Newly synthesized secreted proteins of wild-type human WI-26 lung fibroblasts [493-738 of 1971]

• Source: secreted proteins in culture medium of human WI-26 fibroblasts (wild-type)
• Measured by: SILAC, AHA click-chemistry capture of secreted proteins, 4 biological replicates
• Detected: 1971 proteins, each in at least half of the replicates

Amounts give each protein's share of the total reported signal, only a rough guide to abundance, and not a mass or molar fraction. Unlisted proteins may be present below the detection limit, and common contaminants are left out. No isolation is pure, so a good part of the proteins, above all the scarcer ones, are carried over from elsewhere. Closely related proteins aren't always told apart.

rank	gene	protein name	share (%)	found in	annotated in
493	OTUB1	Ubiquitin thioesterase OTUB1	0.02	4/4	cytoplasm
494	RANBP3	Ran-binding protein 3	0.02	4/4	cytoplasm and nucleus
495	NEU1	Sialidase-1	0.02	4/4	lysosome and cell membrane
496	FABP5	Fatty acid-binding protein 5	0.02	4/4	cytoplasm and nucleus
497	EPHA4	Ephrin type-A receptor 4	0.02	4/4	cell membrane and cell projection
498	EIF6	Eukaryotic translation initiation factor 6	0.02	4/4	cytoplasm and nucleus
499	CCDC124	Coiled-coil domain-containing protein 124	0.02	4/4	cytoplasm and cytoskeleton
500	GSS	Glutathione synthetase	0.02	4/4	
501	IGFBP3	Insulin-like growth factor-binding protein 3	0.02	4/4	secreted and nucleus
502	SERPINF1	Pigment epithelium-derived factor	0.02	4/4	secreted and melanosome
503	CDH6	Cadherin-6	0.02	4/4	cell membrane
504	CLIP1	CAP-Gly domain-containing linker protein 1	0.019	4/4	cytoplasm and cytoskeleton
505	XYLT1	Xylosyltransferase 1	0.019	4/4	Golgi and secreted
506	RAB6A/RAB6B	Ras-related protein Rab-6A	0.019	4/4	Golgi and cytoplasmic vesicle
507	SEC22B	Vesicle-trafficking protein SEC22b	0.019	4/4	endoplasmic reticulum and Golgi
508	DNASE2	Deoxyribonuclease-2-alpha	0.019	4/4	lysosome
509	CDC42	Cell division control protein 42 homolog	0.019	4/4	cell membrane and midbody
510	MGAT5	Alpha-1,6-mannosylglycoprotein 6-beta-N-acetylglucosaminyltransferase A	0.019	4/4	Golgi and secreted
511	TCP1	T-complex protein 1 subunit alpha	0.019	4/4	cytoplasm and cytosol
512	ITM2B	Integral membrane protein 2B	0.019	4/4	Golgi and cell membrane
513	UAP1	UDP-N-acetylhexosamine pyrophosphorylase	0.019	4/4	cytoplasm and cytosol
514	ADSS2	Adenylosuccinate synthetase isozyme 2	0.019	4/4	cytoplasm and mitochondrion
515	TRHDE	Thyrotropin-releasing hormone-degrading ectoenzyme	0.019	4/4	membrane
516	TBL1XR1	F-box-like/WD repeat-containing protein TBL1XR1	0.019	4/4	nucleus
517	HPRT1	Hypoxanthine-guanine phosphoribosyltransferase	0.019	4/4	cytoplasm
518	COL2A1	Collagen alpha-1(II) chain	0.019	3/4	secreted and extracellular space
519	KPNA3	Importin subunit alpha-4	0.019	4/4	cytoplasm and nucleus
520	CBR1	Carbonyl reductase [NADPH] 1	0.019	4/4	cytoplasm
521	LAYN	Layilin	0.019	4/4	membrane
522	SNRPA	U1 small nuclear ribonucleoprotein A	0.019	4/4	nucleus
523	ACTR3	Actin-related protein 3	0.019	4/4	cytoplasm and cytoskeleton
524	PPIF	Peptidyl-prolyl cis-trans isomerase F, mitochondrial	0.019	4/4	mitochondrion
525	CCT7	T-complex protein 1 subunit eta	0.019	4/4	cytoplasm
526	PTPA	Serine/threonine-protein phosphatase 2A activator	0.018	4/4	cytoplasm and nucleus
527	TGFBR3	Transforming growth factor beta receptor type 3	0.018	4/4	cell membrane and secreted
528	HEXIM1	Protein HEXIM1	0.018	4/4	nucleus and cytoplasm
529	PDIA6	Protein disulfide-isomerase A6	0.018	4/4	endoplasmic reticulum and cell membrane
530	TFG	Protein TFG	0.018	4/4	endoplasmic reticulum
531	SEMA3C	Semaphorin-3C	0.018	4/4	secreted
532	SRRM2	Serine/arginine repetitive matrix protein 2	0.018	4/4	nucleus
533	PACSIN2	Protein kinase C and casein kinase substrate in neurons protein 2	0.018	4/4	cytoplasm and cytoskeleton
534	PCBP1	Poly(rC)-binding protein 1	0.018	4/4	nucleus and cytoplasm
535	ELOB	Elongin-B	0.018	4/4	nucleus
536	TPT1	Translationally-controlled tumor protein	0.018	4/4	cytoplasm
537	PTBP1	Polypyrimidine tract-binding protein 1	0.018	4/4	nucleus
538	TPR	Nucleoprotein TPR	0.017	4/4	nucleus and nuclear pore complex
539	SRP14	Signal recognition particle 14 kDa protein	0.017	4/4	cytoplasm
540	PSG4	Pregnancy-specific beta-1-glycoprotein 4	0.017	4/4	secreted
541	RNH1	Ribonuclease inhibitor	0.017	4/4	cytoplasm and nucleus
542	UGP2	UTP--glucose-1-phosphate uridylyltransferase	0.017	4/4	cytoplasm
543	NAMPT	Nicotinamide phosphoribosyltransferase	0.017	4/4	nucleus and cytoplasm
544	CHMP4B	Charged multivesicular body protein 4b	0.017	4/4	cytoplasm and cytosol
545	PFDN5	Prefoldin subunit 5	0.017	4/4	nucleus and cytoplasm
546	RSU1	Ras suppressor protein 1	0.017	4/4	
547	SERPINB7	Serpin B7	0.017	4/4	cytoplasm
548	MKI67	Proliferation marker protein Ki-67	0.016	4/4	chromosome and nucleus
549	COPA	Coatomer subunit alpha	0.016	4/4	cytoplasm and Golgi
550	SCP2	Sterol carrier protein 2	0.016	4/4	peroxisome and cytoplasm
551	GALNT5	Polypeptide N-acetylgalactosaminyltransferase 5	0.016	4/4	Golgi
552	PICALM	Phosphatidylinositol-binding clathrin assembly protein	0.016	4/4	cell membrane and membrane
553	GOLIM4	Golgi integral membrane protein 4	0.016	4/4	Golgi and endosome membrane
554	ERP29	Endoplasmic reticulum resident protein 29	0.016	4/4	endoplasmic reticulum and melanosome
555	H2BC12	Histone H2B type 1-K	0.016	4/4	nucleus and chromosome
556	DBN1	Drebrin	0.016	4/4	cytoplasm and cell projection
557	SUGT1	Protein SGT1 homolog	0.016	4/4	cytoplasm and nucleus
558	F1MV90		0.016	4/4	
559	STK24	Serine/threonine-protein kinase 24	0.016	4/4	cytoplasm and nucleus
560	QSOX2	Sulfhydryl oxidase 2	0.016	4/4	membrane and secreted
561	PRKAR1A	cAMP-dependent protein kinase type I-alpha regulatory subunit	0.016	4/4	cell membrane
562	GNB1	Guanine nucleotide-binding protein G(I)/G(S)/G(T) subunit beta-1	0.016	4/4	
563	DCTN2	Dynactin subunit 2	0.016	4/4	cytoplasm and cytoskeleton
564	GALNT10	Polypeptide N-acetylgalactosaminyltransferase 10	0.016	4/4	Golgi
565	RANBP1	Ran-specific GTPase-activating protein	0.016	4/4	
566	JPT2	Jupiter microtubule associated homolog 2	0.016	4/4	cytoplasm and nucleus
567	DDX6	Probable ATP-dependent RNA helicase DDX6	0.016	4/4	cytoplasm and p-body
568	ATXN2L	Ataxin-2-like protein	0.015	4/4	membrane and cytoplasm
569	ESD	S-formylglutathione hydrolase	0.015	4/4	cytoplasm and cytoplasmic vesicle
570	MAP1LC3B/MAP1LC3B2	Microtubule-associated protein 1 light chain 3 beta	0.015	4/4	cytoplasmic vesicle and autophagosome membrane
571	GOLGB1	Golgin subfamily B member 1	0.015	4/4	Golgi
572	IPO7	Importin-7	0.015	4/4	cytoplasm and nucleus
573	DYNLL2/DYNLL1	Dynein light chain 2, cytoplasmic	0.015	4/4	cytoplasm and cytoskeleton
574	UBE2D2	Ubiquitin-conjugating enzyme E2 D2	0.015	4/4	
575	PSMB6	Proteasome subunit beta type-6	0.015	4/4	cytoplasm and nucleus
576	SDCBP	Syntenin-1	0.015	4/4	cell junction and focal adhesion
577	TTC1	Tetratricopeptide repeat protein 1	0.015	4/4	
578	TWSG1	Twisted gastrulation protein homolog 1	0.015	4/4	secreted
579	HAGH	Hydroxyacylglutathione hydrolase, mitochondrial	0.015	4/4	mitochondrion and cytoplasm
580	DNAJA1	DnaJ homolog subfamily A member 1	0.015	4/4	membrane and cytoplasm
581	PSMB1	Proteasome subunit beta type-1	0.015	4/4	cytoplasm and nucleus
582	FKBP3	Peptidyl-prolyl cis-trans isomerase FKBP3	0.015	4/4	nucleus
583	PDLIM1	PDZ and LIM domain protein 1	0.015	4/4	cytoplasm and cytoskeleton
584	ARL3	ADP-ribosylation factor-like protein 3	0.015	4/4	Golgi and cytoplasm
585	NUDT5	ADP-sugar pyrophosphatase	0.015	4/4	nucleus
586	RAB1A	Ras-related protein Rab-1A	0.015	4/4	Golgi and endoplasmic reticulum
587	CLTB	Clathrin light chain B	0.015	4/4	cytoplasmic vesicle membrane and membrane
588	C3	Complement C3	0.015	4/4	secreted and cell surface
589	RCC2	Protein RCC2	0.015	4/4	nucleus and nucleolus
590	SF3B3	Splicing factor 3B subunit 3	0.015	4/4	nucleus
591	DDAH1	N(G),N(G)-dimethylarginine dimethylaminohydrolase 1	0.015	4/4	
592	UBQLN2	Ubiquilin-2	0.015	4/4	cytoplasm and nucleus
593	EIF3G	Eukaryotic translation initiation factor 3 subunit G	0.015	4/4	cytoplasm and nucleus
594	NPLOC4	Nuclear protein localization protein 4 homolog	0.015	4/4	cytoplasm and cytosol
595	GLB1	Beta-galactosidase	0.015	4/4	lysosome and cytoplasm
596	CHST14	Carbohydrate sulfotransferase 14	0.015	4/4	Golgi
597	TBCB	Tubulin-folding cofactor B	0.015	4/4	cytoplasm and cytoskeleton
598	CCT4	T-complex protein 1 subunit delta	0.014	4/4	cytoplasm and melanosome
599	DDX42	ATP-dependent RNA helicase DDX42	0.014	4/4	cytoplasm and nucleus
600	SGTA	Small glutamine-rich tetratricopeptide repeat-containing protein alpha	0.014	4/4	cytoplasm and nucleus
601	PROCR	Endothelial protein C receptor	0.014	4/4	membrane
602	GOT1	Aspartate aminotransferase, cytoplasmic	0.014	4/4	cytoplasm
603	EIF3B	Eukaryotic translation initiation factor 3 subunit B	0.014	4/4	cytoplasm and stress granule
604	SF3B2	Splicing factor 3B subunit 2	0.014	4/4	nucleus
605	SF3B1	Splicing factor 3B subunit 1	0.014	4/4	nucleus
606	SQSTM1	Sequestosome-1	0.014	4/4	cytoplasmic vesicle and autophagosome
607	ARPC3	Actin-related protein 2/3 complex subunit 3	0.014	4/4	cytoplasm and cytoskeleton
608	EFHD2	EF-hand domain-containing protein D2	0.014	4/4	membrane raft
609	RGMB	Repulsive guidance molecule B	0.014	4/4	cell membrane and membrane raft
610	SET/SETSIP	Protein SET	0.014	4/4	cytoplasm and cytosol
611	PDLIM5	PDZ and LIM domain protein 5	0.014	4/4	postsynaptic density and presynapse
612	DNAJC9	DnaJ homolog subfamily C member 9	0.014	4/4	nucleus and cytoplasm
613	MRC2	C-type mannose receptor 2	0.014	4/4	membrane
614	EIF2S3/EIF2S3B	Eukaryotic translation initiation factor 2 subunit 3	0.014	4/4	cytoplasm and cytosol
615	EIF4B	Eukaryotic translation initiation factor 4B	0.014	4/4	
616	HMGB3	High mobility group protein B3	0.014	4/4	nucleus and chromosome
617	PPP1R2/PPP1R2B	Protein phosphatase inhibitor 2	0.014	4/4	
618	FTL	Ferritin light chain	0.014	4/4	cytoplasmic vesicle and autophagosome
619	TCEA1	Transcription elongation factor A protein 1	0.014	4/4	nucleus
620	PITPNB	Phosphatidylinositol transfer protein beta isoform	0.013	4/4	Golgi and endoplasmic reticulum
621	ARPC1A	Actin-related protein 2/3 complex subunit 1A	0.013	4/4	cytoplasm and cytoskeleton
622	DNAJB9	DnaJ homolog subfamily B member 9	0.013	4/4	endoplasmic reticulum
623	TRIR	Telomerase RNA component interacting RNase	0.013	4/4	
624	DNAJB12	DnaJ homolog subfamily B member 12	0.013	4/4	endoplasmic reticulum and nucleus
625	SEMA3F	Semaphorin-3F	0.013	4/4	secreted
626	WARS1	Tryptophan--tRNA ligase, cytoplasmic	0.013	4/4	cytoplasm
627	COL6A2	Collagen alpha-2(VI) chain	0.013	4/4	secreted and extracellular space
628	ACLY	ATP-citrate synthase	0.013	4/4	cytoplasm and cytosol
629	PFDN1	Prefoldin subunit 1	0.013	4/4	
630	UBE2K	Ubiquitin-conjugating enzyme E2 K	0.013	4/4	cytoplasm
631	NAXE	NAD(P)H-hydrate epimerase	0.013	4/4	mitochondrion and secreted
632	ARPC5	Actin-related protein 2/3 complex subunit 5	0.013	4/4	cytoplasm and cytoskeleton
633	PSMA6	Proteasome subunit alpha type-6	0.013	4/4	cytoplasm and nucleus
634	IST1	IST1 homolog	0.013	4/4	cytoplasmic vesicle and cytoplasm
635	HNRNPA3	Heterogeneous nuclear ribonucleoprotein A3	0.013	4/4	nucleus
636	ALYREF	THO complex subunit 4	0.013	4/4	nucleus and cytoplasm
637	PCBP2	Poly(rC)-binding protein 2	0.013	4/4	nucleus and cytoplasm
638	HGS	Hepatocyte growth factor-regulated tyrosine kinase substrate	0.013	4/4	cytoplasm and early endosome membrane
639	XRCC6	X-ray repair cross-complementing protein 6	0.013	4/4	nucleus and chromosome
640	ANTXR1	Anthrax toxin receptor 1	0.012	4/4	cell membrane and cell projection
641	CSRP1	Cysteine and glycine-rich protein 1	0.012	4/4	nucleus
642	EIF1AX/EIF1AY	Eukaryotic translation initiation factor 1A, X-chromosomal	0.012	4/4	cytoplasm
643	CNN2	Calponin-2	0.012	4/4	
644	PDXK	Pyridoxal kinase	0.012	4/4	cytoplasm and cytosol
645	MASP1	Mannan-binding lectin serine protease 1	0.012	4/4	secreted
646	CPOX	Oxygen-dependent coproporphyrinogen-III oxidase, mitochondrial	0.012	4/4	mitochondrion
647	CCN2	CCN family member 2	0.012	4/4	secreted and extracellular space
648	SCG2	Secretogranin-2	0.012	4/4	secreted
649	CDV3	Protein CDV3 homolog	0.012	4/4	cytoplasm
650	SF1	Splicing factor 1	0.012	4/4	nucleus
651	PSMB5	Proteasome subunit beta type-5	0.012	4/4	cytoplasm and nucleus
652	PSMA3	Proteasome subunit alpha type-3	0.012	4/4	cytoplasm and nucleus
653	CAVIN1	Caveolae-associated protein 1	0.012	4/4	membrane and caveola
654	SOD2	Superoxide dismutase [Mn], mitochondrial	0.012	4/4	mitochondrion
655	COL5A1	Collagen alpha-1(V) chain	0.012	4/4	secreted and extracellular space
656	PDCD10	Programmed cell death protein 10	0.012	4/4	cytoplasm and Golgi
657	TP53I3	Quinone oxidoreductase PIG3	0.012	4/4	
658	CD99	CD99 antigen	0.011	4/4	membrane
659	LTA4H	Leukotriene A-4 hydrolase	0.011	4/4	cytoplasm
660	BRK1	Protein BRICK1	0.011	4/4	cytoplasm and cytoskeleton
661	ACTR2	Actin-related protein 2	0.011	4/4	cytoplasm and cytoskeleton
662	HSPB1	Heat shock protein beta-1	0.011	4/4	cytoplasm and nucleus
663	TMED4	Transmembrane emp24 domain-containing protein 4	0.011	4/4	endoplasmic reticulum
664	YKT6	Synaptobrevin homolog YKT6	0.011	4/4	cytoplasm and cytosol
665	MAN1B1	Endoplasmic reticulum mannosyl-oligosaccharide 1,2-alpha-mannosidase	0.011	4/4	endoplasmic reticulum
666	PSMD9	26S proteasome non-ATPase regulatory subunit 9	0.011	4/4	
667	TIAL1	Nucleolysin TIAR	0.011	4/4	nucleus and cytoplasm
668	RAB7A	Ras-related protein Rab-7a	0.011	4/4	cytoplasmic vesicle and phagosome membrane
669	RNASET2	Ribonuclease T2	0.011	4/4	secreted and lysosome
670	MGAT1	Alpha-1,3-mannosyl-glycoprotein 2-beta-N-acetylglucosaminyltransferase	0.011	4/4	Golgi and cytoplasm
671	TJP1	Tight junction protein 1	0.011	4/4	cell membrane and cell junction
672	DYNLRB1/DYNLRB2	Dynein light chain roadblock-type 1	0.011	4/4	cytoplasm and cytoskeleton
673	ACAT2	Acetyl-CoA acetyltransferase, cytosolic	0.011	4/4	cytoplasm and cytosol
674	PDAP1	28 kDa heat- and acid-stable phosphoprotein	0.011	4/4	
675	PFDN2	Prefoldin subunit 2	0.011	4/4	nucleus and cytoplasm
676	AAMP	Angio-associated migratory cell protein	0.011	4/4	cell membrane and cytoplasm
677	NARS1	Asparagine--tRNA ligase, cytoplasmic	0.011	4/4	cytoplasm
678	PCNA	Proliferating cell nuclear antigen	0.01	4/4	nucleus
679	CANT1	Soluble calcium-activated nucleotidase 1	0.01	4/4	endoplasmic reticulum and Golgi
680	GRPEL1	GrpE protein homolog 1, mitochondrial	0.01	4/4	mitochondrion
681	GABARAP	Gamma-aminobutyric acid receptor-associated protein	0.01	4/4	cytoplasmic vesicle and autophagosome membrane
682	SEMA5A	Semaphorin-5A	0.01	4/4	membrane
683	AK1	Adenylate kinase isoenzyme 1	0.01	4/4	cytoplasm
684	UBA2	SUMO-activating enzyme subunit 2	0.01	4/4	cytoplasm and nucleus
685	MMP14	Matrix metalloproteinase-14	0.01	4/4	cell membrane and melanosome
686	SERPINB6	Serpin B6	0.01	4/4	cytoplasm
687	GALNT7	N-acetylgalactosaminyltransferase 7	0.01	4/4	Golgi
688	AHNAK2	Protein AHNAK2	0.01	4/4	nucleus
689	UBAP2L	Ubiquitin-associated protein 2-like	0.01	4/4	nucleus and chromosome
690	MSLN	Mesothelin	0.01	4/4	cell membrane and Golgi
691	PSMB4	Proteasome subunit beta type-4	0.01	4/4	cytoplasm and nucleus
692	PAK2	Serine/threonine-protein kinase PAK 2	0.01	4/4	cytoplasm and nucleus
693	CADM1	Cell adhesion molecule 1	0.01	4/4	cell membrane and synapse
694	RUVBL1	RuvB-like 1	0.01	4/4	nucleus and nucleoplasm
695	YTHDF2	YTH domain-containing family protein 2	0.01	4/4	cytoplasm and cytosol
696	PSMA1	Proteasome subunit alpha type-1	0.01	4/4	cytoplasm and nucleus
697	LMNB2	Lamin-B2	0.01	4/4	nucleus
698	CLTA	Clathrin light chain A	0.01	4/4	cytoplasmic vesicle membrane and membrane
699	COL4A5	Collagen alpha-5(IV) chain	0.01	4/4	secreted and extracellular space
700	GDI1	Rab GDP dissociation inhibitor alpha	0.0099	4/4	cytoplasm and Golgi
701	HIST1H4A	Histone H4	0.0098	4/4	nucleus and chromosome
702	CDK2	Cyclin-dependent kinase 2	0.0098	4/4	cytoplasm and cytoskeleton
703	SUB1	Activated RNA polymerase II transcriptional coactivator p15	0.0098	4/4	nucleus
704	SRPX	Sushi repeat-containing protein SRPX	0.0098	4/4	cell surface
705	EIF2S1	Eukaryotic translation initiation factor 2 subunit 1	0.0098	4/4	cytoplasm and stress granule
706	IL1RAP	Interleukin-1 receptor accessory protein	0.0098	4/4	cell membrane and secreted
707	NECTIN1	Nectin-1	0.0098	4/4	cell membrane and cell junction
708	EPRS1	Bifunctional glutamate/proline--tRNA ligase	0.0098	4/4	cytoplasm and cytosol
709	MANBA	Beta-mannosidase	0.0098	4/4	lysosome
710	PAIP1	Polyadenylate-binding protein-interacting protein 1	0.0097	4/4	cytoplasm
711	IFT25	Intraflagellar transport protein 25 homolog	0.0097	4/4	cell projection and cilium
712	SF3A3	Splicing factor 3A subunit 3	0.0097	4/4	nucleus
713	CRYZ	Quinone oxidoreductase	0.0097	4/4	cytoplasm
714	BAIAP2	BAR/IMD domain-containing adapter protein 2	0.0097	4/4	cytoplasm and membrane
715	SWAP70	Switch-associated protein 70	0.0097	4/4	cytoplasm and cell membrane
716	LRP1	Prolow-density lipoprotein receptor-related protein 1	0.0096	4/4	cell membrane and membrane
717	VPS26A	Vacuolar protein sorting-associated protein 26A	0.0096	4/4	cytoplasm and endosome membrane
718	RRM2	Ribonucleoside-diphosphate reductase subunit M2	0.0095	4/4	cytoplasm and nucleus
719	VCAN	Versican core protein	0.0095	4/4	secreted and extracellular space
720	DPP3	Dipeptidyl peptidase 3	0.0095	4/4	cytoplasm and cytosol
721	DAP	Death-associated protein 1	0.0095	4/4	
722	VAPA	Vesicle-associated membrane protein-associated protein A	0.0095	4/4	endoplasmic reticulum and cell junction
723	PCNP	PEST proteolytic signal-containing nuclear protein	0.0094	4/4	nucleus
724	CLSTN3	Calsyntenin-3	0.0094	4/4	postsynaptic cell membrane and endoplasmic reticulum
725	HNRNPR	Heterogeneous nuclear ribonucleoprotein R	0.0094	4/4	nucleus and microsome
726	XYLT2	Xylosyltransferase 2	0.0094	4/4	Golgi and secreted
727	IGFBP5	Insulin-like growth factor-binding protein 5	0.0093	4/4	secreted and cytoplasm
728	CDH13	Cadherin-13	0.0093	4/4	cell membrane and cytoplasm
729	MAGOHB/MAGOH	Protein mago nashi homolog 2	0.0093	4/4	nucleus
730	ERAP1	Endoplasmic reticulum aminopeptidase 1	0.0093	4/4	endoplasmic reticulum
731	FRAS1	Extracellular matrix organizing protein FRAS1	0.0092	4/4	cell membrane
732	TPX2	Targeting protein for Xklp2	0.0092	4/4	nucleus and cytoplasm
733	TSN	Translin	0.0092	4/4	cytoplasm and nucleus
734	COPE	Coatomer subunit epsilon	0.0092	4/4	cytoplasm and Golgi
735	EIF4E	Eukaryotic translation initiation factor 4E	0.0092	4/4	cytoplasm and p-body
736	EPS15L1	Epidermal growth factor receptor substrate 15-like 1	0.0091	4/4	cell membrane and nucleus
737	ADD3	Gamma-adducin	0.0091	4/4	cytoplasm and cytoskeleton
738	CHORDC1	Cysteine and histidine-rich domain-containing protein 1	0.009	4/4	